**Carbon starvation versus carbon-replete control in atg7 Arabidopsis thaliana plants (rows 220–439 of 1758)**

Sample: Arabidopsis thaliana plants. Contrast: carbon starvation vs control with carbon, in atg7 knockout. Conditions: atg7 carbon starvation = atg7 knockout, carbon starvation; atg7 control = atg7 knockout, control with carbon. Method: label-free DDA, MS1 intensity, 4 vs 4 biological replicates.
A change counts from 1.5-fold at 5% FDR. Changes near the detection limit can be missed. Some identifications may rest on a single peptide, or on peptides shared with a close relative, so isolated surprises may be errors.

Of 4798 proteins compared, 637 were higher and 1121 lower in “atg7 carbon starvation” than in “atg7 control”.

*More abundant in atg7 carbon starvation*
SAMC1 (S-adenosylmethionine carrier 1, chloroplastic/mitochondrial): 6.9-fold, 4/4 agree; At5g40690 (AT5G40690 protein): 6.5-fold, 4/4 agree; UGT85A1 (UDP-glycosyltransferase 85A1): 6.5-fold, 4/4 agree; At2g10615 (Uncharacterized protein): 6.3-fold, 4/4 agree; UGE1 (Bifunctional UDP-glucose 4-epimerase and UDP-xylose 4-epimerase 1): 6.3-fold, 4/4 agree; ACP1 (Acyl carrier protein 1, chloroplastic): 6.2-fold, 4/4 agree; ChlADR2 (NADPH-dependent aldehyde reductase 2, chloroplastic): 6.1-fold, 4/4 agree; DHNAT1 (1,4-dihydroxy-2-naphthoyl-CoA thioesterase 1): 6.1-fold, 4/4 agree.
ATG11 (Autophagy-related protein 11): 6-fold, 4/4 agree; LEA14 (Probable desiccation-related protein LEA14): 5.9-fold, 4/4 agree; CCD8 (Carotenoid cleavage dioxygenase 8, chloroplastic): 5.9-fold, 4/4 agree; At4g15610 (CASP-like protein 1D1): 5.8-fold, 4/4 agree; At2g04690 (Pyridoxamine 5'-phosphate oxidase family protein): 5.7-fold, 4/4 agree; At4g32940 (Vacuolar-processing enzyme gamma-isozyme): 5.7-fold, 4/4 agree; AT3G23760.1 (Transferring glycosyl group transferase): 5.6-fold, 3/3 agree; At4g25580 (CAP160 protein): 5.5-fold, 4/4 agree.
XYLA (Xylose isomerase): 5.4-fold, 4/4 agree; ALDH7B4 (Aldehyde dehydrogenase family 7 member B4): 5.4-fold, 4/4 agree; PGL4 (Probable 6-phosphogluconolactonase 4): 5.3-fold, 4/4 agree; PPDK (Pyruvate, phosphate dikinase 1, chloroplastic): 5.2-fold, 4/4 agree; At3g51000 (soluble epoxide hydrolase): 5.2-fold, 4/4 agree; At5g25770 (Alpha/beta-Hydrolases superfamily protein): 5.2-fold, 4/4 agree; ATG8F (Autophagy-related protein 8f): 5.1-fold, 4/4 agree; At1g30700 (Berberine bridge enzyme-like 8): 5-fold, 4/4 agree.
GLY3 (Persulfide dioxygenase ETHE1 homolog, mitochondrial): 5-fold, 4/4 agree; MSL9 (Mechanosensitive ion channel protein 9): 4.9-fold, 4/4 agree; GSDA (Guanosine deaminase): 4.8-fold, 4/4 agree; RPS17D (Small ribosomal subunit protein eS17w): 4.8-fold, 4/4 agree; HAC5 (Histone acetyltransferase HAC5): 4.7-fold, 4/4 agree; CLPD (Chaperone protein ClpD, chloroplastic): 4.7-fold, 4/4 agree; At3g18270 (cytochrome P450, family 77, subfamily A, polypeptide 5 pseudogene): 4.7-fold, 3/3 agree; MIOX2 (Inositol oxygenase 2): 4.6-fold, 4/4 agree.
DPL1 (Sphingosine-1-phosphate lyase): 4.5-fold, 4/4 agree; HPD (4-hydroxyphenylpyruvate dioxygenase): 4.5-fold, 4/4 agree; QWRF3 (QWRF motif-containing protein 3): 4.5-fold, 4/4 agree; MCCB (Methylcrotonoyl-CoA carboxylase beta chain, mitochondrial): 4.4-fold, 4/4 agree; PAF2 (Proteasome subunit alpha type-1-B): 4.4-fold, 4/4 agree; At2g43465 (RNA-binding ASCH domain protein): 4.4-fold, 4/4 agree; RD21C (Probable cysteine protease RD21C): 4.3-fold, 4/4 agree; SRG1 (Protein SRG1): 4.3-fold, 4/4 agree.
PPA3 (Soluble inorganic pyrophosphatase 3): 4.3-fold, 4/4 agree; TRE1 (Trehalase): 4.3-fold, 4/4 agree; COG3 (Conserved oligomeric Golgi complex subunit 3): 4.3-fold, 4/4 agree; At2g07667 (Uncharacterized protein): 4.2-fold, 4/4 agree; JAL4 (Jacalin-related lectin 4): 4.2-fold, 4/4 agree; At4g38890 (tRNA-dihydrouridine(47) synthase [NAD(P)(+)]-like): 4.1-fold, 4/4 agree; RD21A (Cysteine proteinase RD21A): 4.1-fold, 4/4 agree; CYP89A9 (Cytochrome P450 89A9): 4-fold, 4/4 agree.
At3g57790 (Polygalacturonase Clade F 8): 4-fold, 4/4 agree; TPS02 (Putative inactive (E)-beta-ocimene synthase, chloroplastic): 3.9-fold, 4/4 agree; DRM1 (Dormancy-associated protein 1): 3.9-fold, 4/4 agree; At1g26320 (Zinc-binding dehydrogenase family protein): 3.9-fold, 3/3 agree; GDH2 (Glutamate dehydrogenase 2): 3.9-fold, 4/4 agree; UGT75B1 (UDP-glycosyltransferase 75B1): 3.8-fold, 4/4 agree; At4g20930 (Probable 3-hydroxyisobutyrate dehydrogenase, mitochondrial): 3.8-fold, 4/4 agree; ALDH6B2 (Methylmalonate-semialdehyde dehydrogenase [acylating], mitochondrial): 3.7-fold, 4/4 agree.
At1g80180 (MAPK kinase substrate protein At1g80180): 3.6-fold, 4/4 agree; 2ODDC23.2 (Homoarginine-6-hydroxylase 2-ODD-C23.2): 3.6-fold, 4/4 agree; At1g64760 (Glucan endo-1,3-beta-glucosidase 8): 3.6-fold, 3/3 agree; MES15 (Putative methylesterase 15, chloroplastic): 3.6-fold, 4/4 agree; ACT9 (Putative actin-9): 3.5-fold, 4/4 agree; SOT15 (Cytosolic sulfotransferase 15): 3.5-fold, 4/4 agree; ABCG38 (ABC transporter G family member 38): 3.5-fold, 4/4 agree; CYP71B19 (Cytochrome P450 71B19): 3.4-fold, 4/4 agree.
At4g27450 (HYPOXIA RESPONSE UNKNOWN PROTEIN 54): 3.4-fold, 4/4 agree; SDH (Sorbitol dehydrogenase): 3.4-fold, 4/4 agree; TPS9 (Probable alpha,alpha-trehalose-phosphate synthase [UDP-forming] 9): 3.4-fold, 4/4 agree; DMR6 (Protein DOWNY MILDEW RESISTANCE 6): 3.4-fold, 4/4 agree; XK1 (D-ribulose kinase): 3.3-fold, 4/4 agree; CYFBP (Fructose-1,6-bisphosphatase, cytosolic): 3.3-fold, 4/4 agree; PP2A2 (Serine/threonine-protein phosphatase PP2A-2 catalytic subunit): 3.3-fold, 4/4 agree; At1g64840 (F-box/kelch-repeat protein At1g64840): 3.2-fold, 4/4 agree.
AKRP (Ankyrin repeat domain-containing protein, chloroplastic): 3.2-fold, 4/4 agree; CSN8 (COP9 signalosome complex subunit 8): 3.2-fold, 4/4 agree; At4g01897 (At4g01897): 3.2-fold, 4/4 agree; AAE5 (Probable acyl-activating enzyme 5, peroxisomal): 3.2-fold, 4/4 agree; At3g08780 (AT3g08780/F17O14_25): 3.2-fold, 4/4 agree; At1g27150 (T7N9.21): 3.1-fold, 4/4 agree; RGTB2 (Geranylgeranyl transferase type-2 subunit beta 2): 3.1-fold, 4/4 agree; At1g18270 (Ketose-bisphosphate aldolase class-II family protein): 3.1-fold, 4/4 agree.
ERD15 (Protein EARLY RESPONSIVE TO DEHYDRATION 15): 3.1-fold, 4/4 agree; At1g21680 (DPP6 N-terminal domain-like protein): 3.1-fold, 4/4 agree; ATG8A (Autophagy-related protein 8a): 3.1-fold, 4/4 agree; At4g01870 (TolB protein-like protein): 3.1-fold, 4/4 agree; TINY (Ethylene-responsive transcription factor TINY): 3.1-fold, 4/4 agree; ATJ8 (Chaperone protein dnaJ 8, chloroplastic): 3-fold, 4/4 agree; At3g53040 (Late embryogenesis abundant protein At3g53040): 3-fold, 4/4 agree; QQT1 (GPN-loop GTPase QQT1): 3-fold, 4/4 agree.
CAT1 (Catalase-1): 3-fold, 4/4 agree; FER1 (Ferritin-1, chloroplastic): 3-fold, 4/4 agree; COL8 (Zinc finger protein CONSTANS-LIKE 8): 3-fold, 4/4 agree; ATG18A (Autophagy-related protein 18a): 2.9-fold, 4/4 agree; ACX4 (Acyl-coenzyme A oxidase 4, peroxisomal): 2.9-fold, 4/4 agree; VPS29 (Vacuolar protein sorting-associated protein 29): 2.9-fold, 4/4 agree; WEB1 (Protein WEAK CHLOROPLAST MOVEMENT UNDER BLUE LIGHT 1): 2.9-fold, 4/4 agree; At1g23130 (At1g23130/T26J12_10): 2.9-fold, 4/4 agree.
PES1 (Phytyl ester synthase 1, chloroplastic): 2.9-fold, 4/4 agree; GET3D (ATPase GET3D, chloroplastic): 2.9-fold, 4/4 agree.

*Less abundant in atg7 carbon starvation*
At3g63540 (Thylakoid lumenal 19 kDa protein, chloroplastic): 9.4-fold, 4/4 agree; ENODL8 (Early nodulin-like protein 8): 9.4-fold, 3/3 agree; At3g07660 (Flocculation protein (DUF1296)): 9.2-fold, 4/4 agree; At3g13990 (GBF-interacting protein 1 N-terminal domain-containing protein): 9-fold, 4/4 agree; UXS4 (UDP-glucuronic acid decarboxylase 4): 8.9-fold, 3/3 agree; FTSH2 (ATP-dependent zinc metalloprotease FTSH 2, chloroplastic): 8.8-fold, 4/4 agree; FDC1 (Ferredoxin C 1, chloroplastic): 8.7-fold, 4/4 agree; GGR (Heterodimeric geranylgeranyl pyrophosphate synthase small subunit, chloroplastic): 8.6-fold, 4/4 agree; NMT1 (Phosphoethanolamine N-methyltransferase 1): 8.5-fold, 4/4 agree; LHCB4.1 (Chlorophyll a-b binding protein CP29.1, chloroplastic): 8.3-fold, 4/4 agree; CHLI2 (Magnesium-chelatase subunit ChlI-2, chloroplastic): 8.3-fold, 4/4 agree; TOR1 (Microtubule-associated protein TORTIFOLIA1): 8.2-fold, 2/2 agree; At2g18510 (EMBRYO DEFECTIVE 2444): 8.1-fold, 4/4 agree; At2g26200 (tRNA methyltransferase 140a): 8.1-fold, 4/4 agree.
SMT2 (24-methylenesterol C-methyltransferase 2): 8-fold, 4/4 agree; LCY1 (Lycopene beta cyclase, chloroplastic): 8-fold, 4/4 agree; FAX1 (Protein FATTY ACID EXPORT 1, chloroplastic): 7.9-fold, 4/4 agree; OEP64 (Outer envelope protein 64, chloroplastic): 7.8-fold, 4/4 agree; At3g07670 (Rubisco methyltransferase family protein): 7.7-fold, 4/4 agree; ECT2 (YTH domain-containing protein ECT2): 7.6-fold, 4/4 agree; At3g27180 (At3g27180): 7.5-fold, 4/4 agree; BAG4 (BAG family molecular chaperone regulator 4): 7.5-fold, 4/4 agree; REC1 (Protein REDUCED CHLOROPLAST COVERAGE 1): 7.5-fold, 4/4 agree; GRP3S (Glycine-rich protein 3 short isoform): 7.3-fold, 4/4 agree; TOC33 (Translocase of chloroplast 33, chloroplastic): 7.1-fold, 4/4 agree; At3g02710 (ARM repeat superfamily protein): 7-fold, 4/4 agree; At4g26370 (Antitermination NusB domain-containing protein): 7-fold, 4/4 agree; KLCR2 (Protein KINESIN LIGHT CHAIN-RELATED 2): 6.9-fold, 4/4 agree.
MEFG2 (Elongation factor G-2, mitochondrial): 6.9-fold, 4/4 agree; PRDA1 (Protein PEP-RELATED DEVELOPMENT ARRESTED 1, chloroplastic): 6.8-fold, 3/3 agree; DCR (BAHD acyltransferase DCR): 6.8-fold, 4/4 agree; At2g43590 (Endochitinase At2g43590): 6.8-fold, 3/3 agree; MTERF4 (Transcription termination factor MTERF4, chloroplastic): 6.7-fold, 4/4 agree; RHON1 (Rho-N domain-containing protein 1, chloroplastic): 6.7-fold, 4/4 agree; At5g35970 (AT5G35970 protein): 6.7-fold, 4/4 agree; AHASS1 (Acetolactate synthase small subunit 1, chloroplastic): 6.7-fold, 4/4 agree; At4g26130 (AT4g26130/F20B18_240): 6.6-fold, 4/4 agree; At3g18390 (embryo defective 1865): 6.6-fold, 4/4 agree; At5g15030 (Paired amphipathic helix (PAH2) superfamily protein): 6.6-fold, 2/2 agree; At5g35735 (Cytochrome b561 and DOMON domain-containing protein At5g35735): 6.5-fold, 4/4 agree; BCAT4 (Methionine aminotransferase BCAT4): 6.5-fold, 4/4 agree; At1g06070 (basic leucine-zipper 69): 6.5-fold, 3/3 agree.
At2g32600 (At2g32600/T26B15.16): 6.5-fold, 4/4 agree; At2g31240 (Putative kinesin light chain): 6.4-fold, 4/4 agree; PRORP1 (Proteinaceous RNase P 1, chloroplastic/mitochondrial): 6.3-fold, 3/3 agree; TPR4 (Topless-related protein 4): 6.3-fold, 4/4 agree; NUCL1 (Nucleolin 1): 6.3-fold, 4/4 agree; At3g08030 (Uncharacterized protein At3g08030): 6.3-fold, 4/4 agree; AAK6 (Adenylate kinase isoenzyme 6 homolog): 6.3-fold, 2/2 agree; XCP1 (Cysteine protease XCP1): 6.3-fold, 4/4 agree; LHCB3 (Chlorophyll a-b binding protein 3, chloroplastic): 6.2-fold, 4/4 agree; CP29A (29 kDa ribonucleoprotein, chloroplastic): 6.2-fold, 4/4 agree; ASPG1 (Protein ASPARTIC PROTEASE IN GUARD CELL 1): 6.1-fold, 4/4 agree; OMR1 (Threonine dehydratase biosynthetic, chloroplastic): 6.1-fold, 4/4 agree; At5g27560 (DUF1995 domain protein, putative (DUF1995)): 6.1-fold, 4/4 agree; At1g14710 ((thale cress) hypothetical protein): 6.1-fold, 4/4 agree.
PSBQ2 (Oxygen-evolving enhancer protein 3-2, chloroplastic): 6.1-fold, 4/4 agree; TMN2 (Transmembrane 9 superfamily member 2): 6.1-fold, 4/4 agree; LHCA2 (Photosystem I chlorophyll a/b-binding protein 2, chloroplastic): 5.9-fold, 4/4 agree; ADNT1 (Mitochondrial adenine nucleotide transporter ADNT1): 5.9-fold, 4/4 agree; NAS4 (Probable nicotianamine synthase 4): 5.9-fold, 3/3 agree; CESA3 (Cellulose synthase A catalytic subunit 3 [UDP-forming]): 5.9-fold, 4/4 agree; LIP1 (Lipoyl synthase, mitochondrial): 5.8-fold, 4/4 agree; At3g19950 (E3 ubiquitin-protein ligase RING1-like): 5.8-fold, 4/4 agree; At2g03640 (Nuclear transport factor 2 (NTF2) family protein with RNA binding (RRM-RBD-RNP motifs) domain): 5.7-fold, 4/4 agree; EIF4B3 (Eukaryotic translation initiation factor 4B3): 5.7-fold, 4/4 agree; At2g45330 (embryo defective 1067, 2' tRNA phosphotransferase): 5.7-fold, 3/3 agree; At1g15730 (At1g15730/F7H2_7): 5.7-fold, 4/4 agree; At3g09250 (Nuclear transport factor 2 (NTF2) family protein): 5.6-fold, 4/4 agree; At4g39860 (DUF4057 domain-containing protein): 5.5-fold, 4/4 agree.
At1g62780 (Dimethylallyl, adenosine tRNA methylthiotransferase): 5.5-fold, 4/4 agree; LHCA3 (Photosystem I chlorophyll a/b-binding protein 3-1, chloroplastic): 5.5-fold, 4/4 agree; RH7 (DEAD-box ATP-dependent RNA helicase 7): 5.4-fold, 4/4 agree; LHCA1 (Chlorophyll a-b binding protein 6, chloroplastic): 5.4-fold, 4/4 agree; MDN1 (Midasin): 5.3-fold, 4/4 agree; SSU2 (3-isopropylmalate dehydratase small subunit 2): 5.3-fold, 4/4 agree; At5g58110 (AT5g58110/k21l19_90): 5.3-fold, 4/4 agree; PRP19B (Pre-mRNA-processing factor 19 homolog 2): 5.3-fold, 4/4 agree; At2g45640 (Histone deacetylase complex subunit SAP18): 5.3-fold, 4/4 agree; 4CL1 (4-coumarate--CoA ligase 1): 5.3-fold, 4/4 agree; NIA2 (Nitrate reductase [NADH] 2): 5.3-fold, 4/4 agree; LHCB4.2 (Chlorophyll a-b binding protein CP29.2, chloroplastic): 5.3-fold, 4/4 agree; SCYL2B (SCY1-like protein 2 B): 5.3-fold, 3/3 agree; TIC21 (Protein TIC 21, chloroplastic): 5.3-fold, 4/4 agree.
MOS11 (Protein MODIFIER OF SNC1 11): 5.2-fold, 4/4 agree; PSAE2 (Photosystem I reaction center subunit IV B, chloroplastic): 5.2-fold, 4/4 agree; FLN2 (Fructokinase-like 2, chloroplastic): 5.2-fold, 4/4 agree; PTAC2 (Pentatricopeptide repeat-containing protein At1g74850, chloroplastic): 5.2-fold, 4/4 agree; REC2 (Protein REDUCED CHLOROPLAST COVERAGE 2): 5.2-fold, 4/4 agree; CRWN1 (Protein CROWDED NUCLEI 1): 5.1-fold, 4/4 agree; At5g46580 (Pentatricopeptide repeat-containing protein At5g46580, chloroplastic): 5.1-fold, 4/4 agree; AT5G43960.1: 5.1-fold, 4/4 agree; MTERF6 (Transcription termination factor MTERF6, chloroplastic/mitochondrial): 5.1-fold, 2/2 agree; AHASS2 (Acetolactate synthase small subunit 2, chloroplastic): 5-fold, 4/4 agree; PRMT3 (Probable protein arginine N-methyltransferase 3): 4.9-fold, 4/4 agree; RBP47A (Polyadenylate-binding protein RBP47A): 4.9-fold, 4/4 agree; OCP3 (Protein OVEREXPRESSOR OF CATIONIC PEROXIDASE 3): 4.9-fold, 2/2 agree; LTP4 (Non-specific lipid-transfer protein 4): 4.9-fold, 2/2 agree.
AT3G55200.1 (spliceosome-associated protein 130 a, Arabidopsis thaliana spliceosome-associated protein 130 a): 4.9-fold, 4/4 agree.

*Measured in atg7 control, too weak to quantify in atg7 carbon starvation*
At5g27670 (Probable histone H2A.5): 4/4 replicates; AP5M (AP-5 complex subunit mu): 4/4 replicates; GCD1 (Small ribosomal subunit protein mS75): 4/4 replicates; ECT4 (YTH domain-containing protein ECT4): 4/4 replicates; At4g21770 (RNA pseudouridine synthase 6, chloroplastic): 4/4 replicates; At2g04570 (GDSL esterase/lipase At2g04570): 4/4 replicates; AT3G49990.1: 4/4 replicates; At1g09290 (Uncharacterized protein At1g09290): 4/4 replicates; NUDT27 (Nudix hydrolase 27, chloroplastic): 4/4 replicates; AT1G54380.1: 4/4 replicates; TON1A (Protein TONNEAU 1a): 4/4 replicates; PHR2 (Blue-light photoreceptor PHR2): 4/4 replicates; At5g03440 ((thale cress) hypothetical protein): 4/4 replicates; At1g33530 (Putative F-box protein At1g33530): 4/4 replicates; At1g72090 (Threonylcarbamoyladenosine tRNA methylthiotransferase): 4/4 replicates; At5g12120 ((thale cress) hypothetical protein): 4/4 replicates; HMGB7 (High mobility group B protein 7): 4/4 replicates; JAL5 (Jacalin-related lectin 5): 4/4 replicates; SEC16B (Protein transport protein SEC16B homolog): 4/4 replicates; HSP23.5 (23.5 kDa heat shock protein, mitochondrial): 4/4 replicates; At5g11280 ((thale cress) hypothetical protein): 4/4 replicates.
At1g05070 (At1g05070/T7A14_6): 4/4 replicates; RBR1 (Retinoblastoma-related protein 1): 4/4 replicates.